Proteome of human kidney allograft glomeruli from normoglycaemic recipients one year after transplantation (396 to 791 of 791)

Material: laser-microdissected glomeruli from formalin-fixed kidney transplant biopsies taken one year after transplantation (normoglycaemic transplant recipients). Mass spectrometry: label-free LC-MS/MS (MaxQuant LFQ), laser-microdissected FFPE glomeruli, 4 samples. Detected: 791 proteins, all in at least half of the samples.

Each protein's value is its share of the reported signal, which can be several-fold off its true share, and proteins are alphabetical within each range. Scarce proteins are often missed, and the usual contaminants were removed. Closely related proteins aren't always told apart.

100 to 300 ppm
- ABLIM2, Actin-binding LIM protein 2 [Q6H8Q1]
- ACLY, ATP-citrate synthase [P53396]
- ADRM1, Proteasomal ubiquitin receptor ADRM1 [Q16186]
- AIF1L, Allograft inflammatory factor 1-like [Q9BQI0]
- AIFM1, Apoptosis-inducing factor 1, mitochondrial [O95831]
- ALDH16A1, Aldehyde dehydrogenase family 16 member A1 [Q8IZ83]
- ALDH1L1, Cytosolic 10-formyltetrahydrofolate dehydrogenase [O75891]
- ALDH2, Aldehyde dehydrogenase, mitochondrial [P05091]
- ANXA6, Annexin A6 [P08133]
- AP2B1, AP-2 complex subunit beta [P63010]
- ARG1, Arginase-1 [P05089]
- ARHGDIA, Rho GDP-dissociation inhibitor 1 [P52565]
- ARPC2, Actin-related protein 2/3 complex subunit 2 [O15144]
- ARPC5, Actin-related protein 2/3 complex subunit 5 [O15511]
- ATP2B4/ATP2B3, Plasma membrane calcium-transporting ATPase 4 [P23634]
- ATP5F1D, ATP synthase F(1) complex subunit delta, mitochondrial [P30049]
- ATP5MF, ATP synthase F(0) complex subunit f, mitochondrial [P56134]
- ATP5PO, ATP synthase peripheral stalk subunit OSCP, mitochondrial [P48047]
- C11orf54, Ester hydrolase C11orf54 [Q9H0W9]
- C5, Complement C5 [P01031]
- CA1, Carbonic anhydrase 1 [P00915]
- CALM3/CALM2/CALM1, Calmodulin-3 [P0DP25]
- CAND1, Cullin-associated NEDD8-dissociated protein 1 [Q86VP6]
- CDH13, Cadherin-13 [P55290]
- CHCHD3, MICOS complex subunit MIC19 [Q9NX63]
- CHTOP, Chromatin target of PRMT1 protein [Q9Y3Y2]
- CIRBP, Cold-inducible RNA-binding protein [Q14011]
- CKAP4, Cytoskeleton-associated protein 4 [Q07065]
- CLIC5, Chloride intracellular channel protein 5 [Q9NZA1]
- COPA, Coatomer subunit alpha [P53621]
- COX5A, Cytochrome c oxidase subunit 5A, mitochondrial [P20674]
- CS, Citrate synthase, mitochondrial [O75390]
- CSPG4, Chondroitin sulfate proteoglycan 4 [Q6UVK1]
- CSRP2, Cysteine and glycine-rich protein 2 [Q16527]
- CTNND1, Catenin delta-1 [O60716]
- CTTN, Src substrate cortactin [Q14247]
- CYBRD1, Plasma membrane ascorbate-dependent reductase CYBRD1 [Q53TN4]
- DDAH2, Putative hydrolase DDAH2 [O95865]
- DDRGK1, DDRGK domain-containing protein 1 [Q96HY6]
- DDX39B/DDX39A, Spliceosome RNA helicase DDX39B [Q13838]
- DLD, Dihydrolipoyl dehydrogenase, mitochondrial [P09622]
- ECH1, Delta(3,5)-Delta(2,4)-dienoyl-CoA isomerase, mitochondrial [Q13011]
- EEF1D, Elongation factor 1-delta [P29692]
- EFNB1, Ephrin-B1 [P98172]
- EHD1, EH domain-containing protein 1 [Q9H4M9]
- EHHADH, Peroxisomal bifunctional enzyme [Q08426]
- EPB41L2, Band 4.1-like protein 2 [O43491]
- EXOC3L2, Exocyst complex component 3-like protein 2 [Q2M3D2]
- EXOC8, Exocyst complex component 8 [Q8IYI6]
- FAM120A, Constitutive coactivator of PPAR-gamma-like protein 1 [Q9NZB2]
- FHL1, Four and a half LIM domains protein 1 [Q13642]
- FLOT1, Flotillin-1 [O75955]
- FUBP1, Far upstream element-binding protein 1 [Q96AE4]
- GMPPB, Mannose-1-phosphate guanylyltransferase catalytic subunit beta [Q9Y5P6]
- GOT1, Aspartate aminotransferase, cytoplasmic [P17174]
- GPHN, Gephyrin [Q9NQX3]
- GSDMA, Gasdermin-A [Q96QA5]
- GSS, Glutathione synthetase [P48637]
- HADHA, Trifunctional enzyme subunit alpha, mitochondrial [P40939]
- HIBCH, 3-hydroxyisobutyryl-CoA hydrolase, mitochondrial [Q6NVY1]
- HIGD1A, HIG1 domain family member 1A, mitochondrial [Q9Y241]
- HK1, Hexokinase-1 [P19367]
- HNRNPD, Heterogeneous nuclear ribonucleoprotein D0 [Q14103]
- HNRNPF, Heterogeneous nuclear ribonucleoprotein F [P52597]
- HNRNPH3, Heterogeneous nuclear ribonucleoprotein H3 [P31942]
- HNRNPL, Heterogeneous nuclear ribonucleoprotein L [P14866]
- HSPA12A, Heat shock 70 kDa protein 12A [O43301]
- INF2, Inverted formin-2 [Q27J81]
- IQGAP1, Ras GTPase-activating-like protein IQGAP1 [P46940]
- JUP, Junction plakoglobin [P14923]
- KANK3, KN motif and ankyrin repeat domain-containing protein 3 [Q6NY19]
- KCTD12, BTB/POZ domain-containing protein KCTD12 [Q96CX2]
- LAP3, Cytosol aminopeptidase [P28838]
- LGALS3BP, Galectin-3-binding protein [Q08380]
- LPA, Apolipoprotein(a) [P08519]
- MAPT, Microtubule-associated protein tau [P10636]
- MAT2A, S-adenosylmethionine synthase isoform type-2 [P31153]
- MYOF, Myoferlin [Q9NZM1]
- NASP, Nuclear autoantigenic sperm protein [P49321]
- NCCRP1, F-box only protein 50 [Q6ZVX7]
- NCL, Nucleolin [P19338]
- NDRG2, Protein NDRG2 [Q9UN36]
- NDUFS1, NADH-ubiquinone oxidoreductase 75 kDa subunit, mitochondrial [P28331]
- NIPSNAP2, Protein NipSnap homolog 2 [O75323]
- NONO, Non-POU domain-containing octamer-binding protein [Q15233]
- NPHS1, Nephrin [O60500]
- NRIP2, Nuclear receptor-interacting protein 2 [Q9BQI9]
- NUCB1, Nucleobindin-1 [Q02818]
- P4HB, Protein disulfide-isomerase [P07237]
- PA2G4, Proliferation-associated protein 2G4 [Q9UQ80]
- PALM2AKAP2, PALM2-AKAP2 fusion protein [Q9Y2D5]
- PALS1, Protein PALS1 [Q8N3R9]
- PCMT1, Protein-L-isoaspartate(D-aspartate) O-methyltransferase [P22061]
- PEPD, Xaa-Pro dipeptidase [P12955]
- PGLS, 6-phosphogluconolactonase [O95336]
- PHB2, Prohibitin-2 [Q99623]
- PICALM, Phosphatidylinositol-binding clathrin assembly protein [Q13492]
- PLEKHF2, Pleckstrin homology domain-containing family F member 2 [Q9H8W4]
- PPM1F, Protein phosphatase 1F [P49593]
- PTBP1, Polypyrimidine tract-binding protein 1 [P26599]
- RAB11A/RAB11B, Ras-related protein Rab-11A [P62491]
- RACK1, Small ribosomal subunit protein RACK1 [P63244]
- RAN, GTP-binding nuclear protein Ran [P62826]
- RIPOR1, Rho family-interacting cell polarization regulator 1 [Q6ZS17]
- RPL11, Large ribosomal subunit protein uL5 [P62913]
- RPL19, Large ribosomal subunit protein eL19 [P84098]
- RPL29, Large ribosomal subunit protein eL29 [P47914]
- RPL6, Large ribosomal subunit protein eL6 [Q02878]
- RPL7A, Large ribosomal subunit protein eL8 [P62424]
- RPS26/RPS26P11, Small ribosomal subunit protein eS26 [P62854]
- RPS3, Small ribosomal subunit protein uS3 [P23396]
- RTN4, Reticulon-4 [Q9NQC3]
- S100A11, Protein S100-A11 [P31949]
- SERPINA3, Alpha-1-antichymotrypsin [P01011]
- SERPINB6, Serpin B6 [P35237]
- SH3GL1/SH3GL2, Endophilin-A2 [Q99961]
- SLC4A1, Band 3 anion transport protein [P02730]
- SLK, STE20-like serine/threonine-protein kinase [Q9H2G2]
- SNTB1, Beta-1-syntrophin [Q13884]
- SORBS2, Sorbin and SH3 domain-containing protein 2 [O94875]
- SP100, Nuclear autoantigen Sp-100 [P23497]
- SRRM2, Serine/arginine repetitive matrix protein 2 [Q9UQ35]
- SRSF3, Serine/arginine-rich splicing factor 3 [P84103]
- STIP1, Stress-induced-phosphoprotein 1 [P31948]
- STX4, Syntaxin-4 [Q12846]
- SYNGR2, Synaptogyrin-2 [O43760]
- TALDO1, Transaldolase [P37837]
- TBCA, Tubulin-specific chaperone A [O75347]
- TGFB1I1, Transforming growth factor beta-1-induced transcript 1 protein [O43294]
- THSD7A, Thrombospondin type-1 domain-containing protein 7A [Q9UPZ6]
- TMEM43, Transmembrane protein 43 [Q9BTV4]
- TMOD3, Tropomodulin-3 [Q9NYL9]
- TMSB4X, Thymosin beta-4 [P62328]
- TNKS1BP1, 182 kDa tankyrase-1-binding protein [Q9C0C2]
- TUBB6, Tubulin beta-6 chain [Q9BUF5]
- TYMP, Thymidine phosphorylase [P19971]
- UQCRC1, Cytochrome b-c1 complex subunit 1, mitochondrial [P31930]
- VPS35, Vacuolar protein sorting-associated protein 35 [Q96QK1]
- WNK1, Serine/threonine-protein kinase WNK1 [Q9H4A3]
- XRCC6, X-ray repair cross-complementing protein 6 [P12956]

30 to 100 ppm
- ACAA1, 3-ketoacyl-CoA thiolase, peroxisomal [P09110]
- ACADVL, Very long-chain specific acyl-CoA dehydrogenase, mitochondrial [P49748]
- ACO1, Cytoplasmic aconitate hydratase [P21399]
- ADD3, Gamma-adducin [Q9UEY8]
- AFDN, Afadin [P55196]
- AHCY, Adenosylhomocysteinase [P23526]
- AKAP12, A-kinase anchor protein 12 [Q02952]
- ALDH6A1, Methylmalonate-semialdehyde/malonate-semialdehyde dehydrogenase [acylating], mitochondrial [Q02252]
- ALYREF, THO complex subunit 4 [Q86V81]
- ANK1, Ankyrin-1 [P16157]
- ANPEP, Aminopeptidase N [P15144]
- ANXA7, Annexin A7 [P20073]
- APOA1, Apolipoprotein A-I [P02647]
- APOC3, Apolipoprotein C-III [P02656]
- APOD, Apolipoprotein D [P05090]
- APOL2, Apolipoprotein L2 [Q9BQE5]
- AQP1, Aquaporin-1 [P29972]
- ARHGEF12, Rho guanine nucleotide exchange factor 12 [Q9NZN5]
- ARL6IP6, ADP-ribosylation factor-like protein 6-interacting protein 6 [Q8N6S5]
- ASL, Argininosuccinate lyase [P04424]
- ATP2A2/ATP2A1, Sarcoplasmic/endoplasmic reticulum calcium ATPase 2 [P16615]
- ATP6V1D, V-type proton ATPase subunit D [Q9Y5K8]
- AVIL, Advillin [O75366]
- BAX, Apoptosis regulator BAX [Q07812]
- BDH2, Dehydrogenase/reductase SDR family member 6 [Q9BUT1]
- BTF3L4, Transcription factor BTF3 homolog 4 [Q96K17]
- C1QC, Complement C1q subcomponent subunit C [P02747]
- CCAR2, Cell cycle and apoptosis regulator protein 2 [Q8N163]
- CCT2, T-complex protein 1 subunit beta [P78371]
- CCT3, T-complex protein 1 subunit gamma [P49368]
- CCT4, T-complex protein 1 subunit delta [P50991]
- CCT5, T-complex protein 1 subunit epsilon [P48643]
- CD9, CD9 antigen [P21926]
- CFB, Complement factor B [P00751]
- CFL2, Cofilin-2 [Q9Y281]
- CLTA, Clathrin light chain A [P09496]
- CNN2, Calponin-2 [Q99439]
- COASY, Bifunctional coenzyme A synthase [Q13057]
- COX5B, Cytochrome c oxidase subunit 5B, mitochondrial [P10606]
- CRIP1, Cysteine-rich protein 1 [P50238]
- CRYAB, Alpha-crystallin B chain [P02511]
- CRYM, Ketimine reductase mu-crystallin [Q14894]
- CTBP2, C-terminal-binding protein 2 [P56545]
- CTNNB1, Catenin beta-1 [P35222]
- CTSZ, Cathepsin Z [Q9UBR2]
- CUBN, Cubilin [O60494]
- CUL5, Cullin-5 [Q93034]
- CUTA, Protein CutA [O60888]
- CYB5R3, NADH-cytochrome b5 reductase 3 [P00387]
- DDC, Aromatic-L-amino-acid decarboxylase [P20711]
- DDX3X/DDX3Y, ATP-dependent RNA helicase DDX3X [O00571]
- DLST, Dihydrolipoyllysine-residue succinyltransferase component of 2-oxoglutarate dehydrogenase complex, mitochondrial [P36957]
- DNPEP, Aspartyl aminopeptidase [Q9ULA0]
- DOCK5, Dedicator of cytokinesis protein 5 [Q9H7D0]
- DPP4, Dipeptidyl peptidase 4 [P27487]
- DYSF, Dysferlin [O75923]
- ECHS1, Enoyl-CoA hydratase, mitochondrial [P30084]
- EDF1, Endothelial differentiation-related factor 1 [O60869]
- EEF1G, Elongation factor 1-gamma [P26641]
- EIF2A, Eukaryotic translation initiation factor 2A [Q9BY44]
- EIF2S3B/EIF2S3, Eukaryotic translation initiation factor 2 subunit 3B [Q2VIR3]
- EIF4B, Eukaryotic translation initiation factor 4B [P23588]
- EIF4G2, Eukaryotic translation initiation factor 4 gamma 2 [P78344]
- EIF4H, Eukaryotic translation initiation factor 4H [Q15056]
- EMILIN1, EMILIN-1 [Q9Y6C2]
- EPB41L5, Band 4.1-like protein 5 [Q9HCM4]
- EPS8L2, Epidermal growth factor receptor kinase substrate 8-like protein 2 [Q9H6S3]
- F13A1, Coagulation factor XIII A chain [P00488]
- FABP1, Fatty acid-binding protein, liver [P07148]
- FASN, Fatty acid synthase [P49327]
- FGF1, Fibroblast growth factor 1 [P05230]
- FH, Fumarate hydratase, mitochondrial [P07954]
- FLNC, Filamin-C [Q14315]
- FMN2, Formin-2 [Q9NZ56]
- FSCN1, Fascin [Q16658]
- GALK1, Galactokinase [P51570]
- GALM, Galactose mutarotase [Q96C23]
- GANAB, Neutral alpha-glucosidase AB [Q14697]
- GATM, Glycine amidinotransferase, mitochondrial [P50440]
- GIMAP1, GTPase IMAP family member 1 [Q8WWP7]
- GIMAP4/GIMAP6, GTPase IMAP family member 4 [Q9NUV9]
- GLIPR2, Golgi-associated plant pathogenesis-related protein 1 [Q9H4G4]
- GNB2/GNB4, Guanine nucleotide-binding protein G(I)/G(S)/G(T) subunit beta-2 [P62879]
- GNG12, Guanine nucleotide-binding protein G(I)/G(S)/G(O) subunit gamma-12 [Q9UBI6]
- GPD1, Glycerol-3-phosphate dehydrogenase [NAD(+)], cytoplasmic [P21695]
- GRHPR, Glyoxylate reductase/hydroxypyruvate reductase [Q9UBQ7]
- GSTA2, Glutathione S-transferase A2 [P09210]
- GSTM3/GSTM2/GSTM5, Glutathione S-transferase Mu 3 [P21266]
- GSTT1, Glutathione S-transferase theta-1 [P30711]
- H2AX, Histone H2AX [P16104]
- HADHB, Trifunctional enzyme subunit beta, mitochondrial [P55084]
- HAGH, Hydroxyacylglutathione hydrolase, mitochondrial [Q16775]
- HIP1R, Huntingtin-interacting protein 1-related protein [O75146]
- HLA-A, HLA class I histocompatibility antigen, A alpha chain [P04439]
- HMGB1/HMGB2/HMGB1P1, High mobility group protein B1 [P09429]
- HNRNPA0, Heterogeneous nuclear ribonucleoprotein A0 [Q13151]
- HNRNPA3, Heterogeneous nuclear ribonucleoprotein A3 [P51991]
- HPCA/HPCAL1, Neuron-specific calcium-binding protein hippocalcin [P84074]
- HSD17B4, Peroxisomal multifunctional enzyme type 2 [P51659]
- HSP90AA1, Heat shock protein HSP 90-alpha [P07900]
- HSPA2, Heat shock-related 70 kDa protein 2 [P54652]
- HSPE1, 10 kDa heat shock protein, mitochondrial [P61604]
- HUWE1, E3 ubiquitin-protein ligase HUWE1 [Q7Z6Z7]
- IDH3A, Isocitrate dehydrogenase [NAD] subunit alpha, mitochondrial [P50213]
- IGHM, Immunoglobulin heavy constant mu [P01871]
- IMMT, MICOS complex subunit MIC60 [Q16891]
- IRF2BPL, Probable E3 ubiquitin-protein ligase IRF2BPL [Q9H1B7]
- ITGAV, Integrin alpha-V [P06756]
- ITPA, Inosine triphosphate pyrophosphatase [Q9BY32]
- KHK, Ketohexokinase [P50053]
- KIAA1217, Sickle tail protein homolog [Q5T5P2]
- KIF5B, Kinesin-1 heavy chain [P33176]
- KNG1, Kininogen-1 [P01042]
- KRAS/NRAS, GTPase KRas [P01116]
- KTN1, Kinectin [Q86UP2]
- LAMA2, Laminin subunit alpha-2 [P24043]
- LAMB1, Laminin subunit beta-1 [P07942]
- LEMD2, LEM domain-containing protein 2 [Q8NC56]
- LGALS7, Galectin-7 [P47929]
- LMNB1, Lamin-B1 [P20700]
- LRP2, Low-density lipoprotein receptor-related protein 2 [P98164]
- LRRC47, Leucine-rich repeat-containing protein 47 [Q8N1G4]
- MACROH2A1, Core histone macro-H2A.1 [O75367]
- MATCAP2, Putative tyrosine carboxypeptidase MATCAP2 [Q8NCT3]
- MTHFD1, C-1-tetrahydrofolate synthase, cytoplasmic [P11586]
- MYH14, Myosin-14 [Q7Z406]
- MYO1E, Unconventional myosin-Ie [Q12965]
- MYO6, Unconventional myosin-VI [Q9UM54]
- NAPA, Alpha-soluble NSF attachment protein [P54920]
- NDUFB5, NADH dehydrogenase [ubiquinone] 1 beta subcomplex subunit 5, mitochondrial [O43674]
- NME2/NME2P1, Nucleoside diphosphate kinase B [P22392]
- NPEPPS/NPEPPSL1, Puromycin-sensitive aminopeptidase [P55786]
- NRGN, Neurogranin [Q92686]
- NSF, Vesicle-fusing ATPase [P46459]
- PABPN1, Polyadenylate-binding protein 2 [Q86U42]
- PAPLN, Papilin [O95428]
- PARK7, Parkinson disease protein 7 [Q99497]
- PARP1, Poly [ADP-ribose] polymerase 1 [P09874]
- PAWR, PRKC apoptosis WT1 regulator protein [Q96IZ0]
- PC, Pyruvate carboxylase, mitochondrial [P11498]
- PCK1, Phosphoenolpyruvate carboxykinase, cytosolic [GTP] [P35558]
- PCYT1A/PCYT1B, Choline-phosphate cytidylyltransferase A [P49585]
- PFN1, Profilin-1 [P07737]
- PGM2, Phosphopentomutase [Q96G03]
- PHLDB1, Pleckstrin homology-like domain family B member 1 [Q86UU1]
- PIP4K2A, Phosphatidylinositol 5-phosphate 4-kinase type-2 alpha [P48426]
- PML, Protein PML [P29590]
- PRDX1, Peroxiredoxin-1 [Q06830]
- PRKAR1A, cAMP-dependent protein kinase type I-alpha regulatory subunit [P10644]
- PRKDC, DNA-dependent protein kinase catalytic subunit [P78527]
- PROS1, Vitamin K-dependent protein S [P07225]
- PSMA3, Proteasome subunit alpha type-3 [P25788]
- PSMA5, Proteasome subunit alpha type-5 [P28066]
- RAB12, Ras-related protein Rab-12 [Q6IQ22]
- RAB14, Ras-related protein Rab-14 [P61106]
- RAB21, Ras-related protein Rab-21 [Q9UL25]
- RAI14, Ankycorbin [Q9P0K7]
- RAP1B/RAP1BL, Ras-related protein Rap-1b [P61224]
- RARS1, Arginine--tRNA ligase, cytoplasmic [P54136]
- RBM14, RNA-binding protein 14 [Q96PK6]
- RBMXL1/RBMX, RNA binding motif protein, X-linked-like-1 [Q96E39]
- REEP5, Receptor expression-enhancing protein 5 [Q00765]
- RHOA, Transforming protein RhoA [P61586]
- RNH1, Ribonuclease inhibitor [P13489]
- ROCK1, Rho-associated protein kinase 1 [Q13464]
- RPL18, Large ribosomal subunit protein eL18 [Q07020]
- RPL34, Large ribosomal subunit protein eL34 [P49207]
- RPRD1A, Regulation of nuclear pre-mRNA domain-containing protein 1A [Q96P16]
- RPRD1B, Regulation of nuclear pre-mRNA domain-containing protein 1B [Q9NQG5]
- RPS10, Small ribosomal subunit protein eS10 [P46783]
- RPS25, Small ribosomal subunit protein eS25 [P62851]
- RPS8, Small ribosomal subunit protein eS8 [P62241]
- RUVBL2, RuvB-like 2 [Q9Y230]
- SAFB, Scaffold attachment factor B1 [Q15424]
- SARNP, SAP domain-containing ribonucleoprotein [P82979]
- SEC23A, Protein transport protein Sec23A [Q15436]
- SEC61B, Protein transport protein Sec61 subunit beta [P60468]
- SELENBP1, Methanethiol oxidase [Q13228]
- SERPINC1, Antithrombin-III [P01008]
- SERPINH1, Serpin H1 [P50454]
- SET, Protein SET [Q01105]
- SFXN3, Sideroflexin-3 [Q9BWM7]
- SHFL, Shiftless antiviral inhibitor of ribosomal frameshifting protein [Q9NUL5]
- SKIC3, Superkiller complex protein 3 [Q6PGP7]
- SLC25A5, ADP/ATP translocase 2 [P05141]
- SLCO2A1, Solute carrier organic anion transporter family member 2A1 [Q92959]
- SNX1, Sorting nexin-1 [Q13596]
- SORBS1, Sorbin and SH3 domain-containing protein 1 [Q9BX66]
- SPTA1, Spectrin alpha chain, erythrocytic 1 [P02549]
- SPTB, Spectrin beta chain, erythrocytic [P11277]
- SRP14, Signal recognition particle 14 kDa protein [P37108]
- STAT1, Signal transducer and activator of transcription 1-alpha/beta [P42224]
- STMN1, Stathmin [P16949]
- SUMO2/SUMO4/SUMO3, Small ubiquitin-related modifier 2 [P61956]
- SUN2, SUN domain-containing protein 2 [Q9UH99]
- SYNPO2, Synaptopodin-2 [Q9UMS6]
- TARS1, Threonine--tRNA ligase 1, cytoplasmic [P26639]
- TCP1, T-complex protein 1 subunit alpha [P17987]
- THRAP3, Thyroid hormone receptor-associated protein 3 [Q9Y2W1]
- TINAGL1, Tubulointerstitial nephritis antigen-like [Q9GZM7]
- TMED10, Transmembrane emp24 domain-containing protein 10 [P49755]
- TOLLIP, Toll-interacting protein [Q9H0E2]
- TOR1AIP1, Torsin-1A-interacting protein 1 [Q5JTV8]
- TPD52, Tumor protein D52 [P55327]
- TSTD1, Thiosulfate:glutathione sulfurtransferase [Q8NFU3]
- TXNDC5, Thioredoxin domain-containing protein 5 [Q8NBS9]
- UBA2, SUMO-activating enzyme subunit 2 [Q9UBT2]
- UBE2I, SUMO-conjugating enzyme UBC9 [P63279]
- UBE2N/UBE2NL, Ubiquitin-conjugating enzyme E2 N [P61088]
- UFL1, E3 UFM1-protein ligase 1 [O94874]
- UGP2, UTP--glucose-1-phosphate uridylyltransferase [Q16851]
- UMOD, Uromodulin [P07911]
- UQCRC2, Cytochrome b-c1 complex subunit 2, mitochondrial [P22695]
- VARS1, Valine--tRNA ligase [P26640]
- VDAC3, Non-selective voltage-gated ion channel VDAC3 [Q9Y277]
- VPS26A, Vacuolar protein sorting-associated protein 26A [O75436]
- VWF, von Willebrand factor [P04275]
- WASF2, Actin-binding protein WASF2 [Q9Y6W5]
- WASHC2C/WASHC2A, WASH complex subunit 2C [Q9Y4E1]
- ZC3HAV1, Zinc finger CCCH-type antiviral protein 1 [Q7Z2W4]

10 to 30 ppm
- ACTR2, Actin-related protein 2 [P61160]
- ADPRS, ADP-ribosylhydrolase ARH3 [Q9NX46]
- ARPC3, Actin-related protein 2/3 complex subunit 3 [O15145]
- ATP1B1, Sodium/potassium-transporting ATPase subunit beta-1 [P05026]
- AZGP1, Zinc-alpha-2-glycoprotein [P25311]
- BLMH, Bleomycin hydrolase [Q13867]
- CCT6A, T-complex protein 1 subunit zeta [P40227]
- CNTRL, Centriolin [Q7Z7A1]
- COPS3, COP9 signalosome complex subunit 3 [Q9UNS2]
- CRK, Adapter molecule crk [P46108]
- CTSD, Cathepsin D [P07339]
- FBLIM1, Filamin-binding LIM protein 1 [Q8WUP2]
- FOXK1, Forkhead box protein K1 [P85037]
- GNA13, Guanine nucleotide-binding protein subunit alpha-13 [Q14344]
- GOT2, Aspartate aminotransferase, mitochondrial [P00505]
- H1-3, Histone H1.3 [P16402]
- HSD17B10, 3-hydroxyacyl-CoA dehydrogenase type-2 [Q99714]
- IMPA1, Inositol monophosphatase 1 [P29218]
- LIMS1, LIM and senescent cell antigen-like-containing domain protein 1 [P48059]
- LRRFIP1, Leucine-rich repeat flightless-interacting protein 1 [Q32MZ4]
- LUC7L2/FMC1/LUC7L, Putative RNA-binding protein Luc7-like 2 [Q9Y383]
- MAP1B, Microtubule-associated protein 1B [P46821]
- MTDH, Protein LYRIC [Q86UE4]
- PKLR, Pyruvate kinase PKLR [P30613]
- PRX, Periaxin [Q9BXM0]
- RALY, RNA-binding protein Raly [Q9UKM9]
- RPS18, Small ribosomal subunit protein uS13 [P62269]
- RPS24, Small ribosomal subunit protein eS24 [P62847]
- RPS6, Small ribosomal subunit protein eS6 [P62753]
- SERBP1, SERPINE1 mRNA-binding protein 1 [Q8NC51]
- SIN3A, Paired amphipathic helix protein Sin3a [Q96ST3]
- SMC3, Structural maintenance of chromosomes protein 3 [Q9UQE7]
- SUMF2, Inactive C-alpha-formylglycine-generating enzyme 2 [Q8NBJ7]
- TRIP6, Thyroid receptor-interacting protein 6 [Q15654]
- UNC45A, Protein unc-45 homolog A [Q9H3U1]
- USP14, Ubiquitin carboxyl-terminal hydrolase 14 [P54578]